# TG 18:2_18:2_23:0

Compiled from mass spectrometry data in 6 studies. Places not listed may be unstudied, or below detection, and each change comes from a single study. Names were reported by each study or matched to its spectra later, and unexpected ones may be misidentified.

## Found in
  skeletal muscle (Danio rerio); 1 study
  blood plasma (Mus musculus); 1 study
  inguinal adipose tissue (Mus musculus); 1 study
  perigonadal adipose tissue (Mus musculus); 1 study
  liver (Mus musculus); 1 study
  liver tumor (Mus musculus); 1 study

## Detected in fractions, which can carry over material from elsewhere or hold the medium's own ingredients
  heart, mitochondria (Mus musculus); 1 study

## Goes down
  lauric acid-rich diet vs normal chow, both with vehicle — plasma of female mice with experimental autoimmune encephalomyelitis — 13-fold (n=9)